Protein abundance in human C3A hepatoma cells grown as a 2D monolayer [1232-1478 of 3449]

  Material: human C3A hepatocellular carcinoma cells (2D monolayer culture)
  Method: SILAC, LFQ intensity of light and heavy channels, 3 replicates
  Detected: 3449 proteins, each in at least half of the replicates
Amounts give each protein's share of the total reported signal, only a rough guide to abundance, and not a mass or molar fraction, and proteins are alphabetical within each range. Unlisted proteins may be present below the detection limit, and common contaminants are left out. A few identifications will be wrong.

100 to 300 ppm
Gene name	Accession
ABCC2	Q92887
ABCD1	P33897
ABHD10	Q9NUJ1
ACAD9	Q9H845
ACIN1	Q9UKV3
ACO1	P21399
ADRM1	Q16186
AGR2	O95994
ALAD	P13716
ANP32E	Q9BTT0
ANXA3	P12429
AP1B1	Q10567
AP1G1	O43747
AP2A1	O95782
AP2M1	Q96CW1
AP3D1	O14617
ARID3A	Q99856
ARL8B	Q9NVJ2
ATL2	Q8NHH9
ATP13A1	Q9HD20
ATP1B3	P54709
ATP5F1E/ATP5F1EP2	P56381
ATP5MJ	P56378
BAG2	O95816
BCCIP	Q9P287
BDH2	Q9BUT1
BRIX1	Q8TDN6
BTF3L4	Q96K17
BZW1	Q7L1Q6
C2orf72	A6NCS6
CALD1	Q05682
CAMK2D	Q13557
CAPRIN1	Q14444
CARM1	Q86X55
CARS1	P49589
CASK	O14936
CHTOP	Q9Y3Y2
CLIP2	Q9UDT6
CNPY3	Q9BT09
COPG2	Q9UBF2
CORO1B	Q9BR76
CPOX	P36551
CPT1A	P50416
CSNK2B	P67870
CSRP1	P21291
CST3	P01034
CYFIP1	Q7L576
CYP2W1	Q8TAV3
CYRIB	Q9NUQ9
DAD1	P61803
DBN1	Q16643
DCTN2	Q13561
DDRGK1	Q96HY6
DDX18	Q9NVP1
DDX23	Q9BUQ8
DDX46	Q7L014
DDX54	Q8TDD1
DEK	P35659
DHCR7	Q9UBM7
DLAT	P10515
DNAJB1	P25685
DNAJB11	Q9UBS4
DNAJC11	Q9NVH1
DNAJC9	Q8WXX5
DNM2	P50570
DPM1	O60762
DRG1	Q9Y295
DRG2	P55039
DYNLL2	Q96FJ2
DYNLRB1/DYNLRB2	Q9NP97
ECHDC1	Q9NTX5
EDC4	Q6P2E9
EFHD2	Q96C19
EIF1AX	P47813
EIF3J	O75822
EIF3K	Q9UBQ5
EMC1	Q8N766
ENY2	Q9NPA8
EPPK1	P58107
EPS8L2	Q9H6S3
ETHE1	O95571
EXOSC10	Q01780
FARSB	Q9NSD9
FTCD	O95954
FTH1	P02794
FTO	Q9C0B1
FTSJ3	Q8IY81
GALK1	P51570
GCSH	P23434
GET3	O43681
GHITM	Q9H3K2
GMPS	P49915
GNL3	Q9BVP2
GOLGB1	Q14789
GORASP2	Q9H8Y8
GTF2I	P78347
GTPBP1	O00178
H1-10	Q92522
H6PD	O95479
HDAC6	Q9UBN7
HGS	O14964
HMOX2	P30519
HNRNPDL	O14979
HNRNPLL	Q8WVV9
IK	Q13123
IQGAP1	P46940
KIF21A	Q7Z4S6
LACTB	P83111
LMO7	Q8WWI1
LSM2	Q9Y333
LYZ	P61626
LZIC	Q8WZA0
M6PR	P20645
MIX23	Q4VC31
MOV10	Q9HCE1
MRPL11	Q9Y3B7
MRPL22	Q9NWU5
MRPL24	Q96A35
MRPL4	Q9BYD3
MRPL45	Q9BRJ2
MRPS27	Q92552
MRPS31	Q92665
MRPS5	P82675
MSH2	P43246
MVD	P53602
MYL12A/MYL12B	P19105
MYO18A	Q92614
MYO1C	O00159
NAA10	P41227
NAT10	Q9H0A0
NCEH1	Q6PIU2
NDUFA6	P56556
NDUFA7	O95182
NDUFA8	P51970
NDUFA9	Q16795
NDUFAF2	Q8N183
NECTIN2	Q92692
NOMO1	Q15155
NSF	P46459
NUCB2	P80303
NUP210	Q8TEM1
PABPN1	Q86U42
PACSIN2	Q9UNF0
PAK2	Q13177
PAPSS1	O43252
PCCA	P05165
PCMT1	P22061
PDHX	O00330
PDIA5	Q14554
PDLIM5	Q96HC4
PDXK	O00764
PEX14	O75381
PFAS	O15067
PFDN6	O15212
PIP4K2A	P48426
PKLR	P30613
PLIN2	Q99541
PLOD3	O60568
PLPBP	O94903
PLS3	P13797
PMM2	O15305
PNN	Q9H307
PNP	P00491
POLA1	P09884
PPA2	Q9H2U2
PPOX	P50336
PRKCA	P17252
PRKRA	O75569
PRMT5	O14744
PRPF4	O43172
PRPF6	O94906
PRPF8	Q6P2Q9
PRRC1	Q96M27
PSMD14	O00487
PSMD9	O00233
PTPA	Q15257
PTPN11	Q06124
PWP2	Q15269
PYM1	Q9BRP8
RAB18	Q9NP72
RAB2A	P61019
RALA	P11233
RAP2B	P61225
RBBP9	O75884
RBM25	P49756
RBP2	P50120
RDH11	Q8TC12
RDH13	Q8NBN7
RMDN3	Q96TC7
RNPEP	Q9H4A4
RPL7L1	Q6DKI1
RPS6KA1	Q15418
RTRAF	Q9Y224
SART1	O43290
SBDS	Q9Y3A5
SCARB1	Q8WTV0
SCFD1	Q8WVM8
SEC61G	P60059
SEPTIN11	Q9NVA2
SF3A3	Q12874
SGTA	O43765
SHPK	Q9UHJ6
SLC16A3	O15427
SLC25A4	P12235
SLC38A2	Q96QD8
SLC38A3	Q99624
SMC1A	Q14683
SMG1	Q96Q15
SNX1	Q13596
SPCS3	P61009
SRRM1	Q8IYB3
SRRM2	Q9UQ35
SRRT	Q9BXP5
SRSF4	Q08170
SRSF5	Q13243
SSR1	P43307
STARD10	Q9Y365
STIM1	Q13586
SUMO1	P63165
TBL2	Q9Y4P3
TCEA1	P23193
TCERG1	O14776
TES	Q9UGI8
TFRC	P02786
TIMM13	Q9Y5L4
TMA7	Q9Y2S6
TMEM214	Q6NUQ4
TMEM43	Q9BTV4
TMPO	P42166
TOMM34	Q15785
TOR1AIP1	Q5JTV8
TRA2A	Q13595
TUBB2A	Q13885
UBE2L3	P68036
UBE2V2	Q15819
UBR4	Q5T4S7
UGT2A3	Q6UWM9
USP9X	Q93008
VBP1	P61758
VSNL1	P62760
WDR12	Q9GZL7
WDR36	Q8NI36
XPO1	O14980
XPO5	Q9HAV4
ZC3H15	Q8WU90
ZNF207	O43670
ZNF512	Q96ME7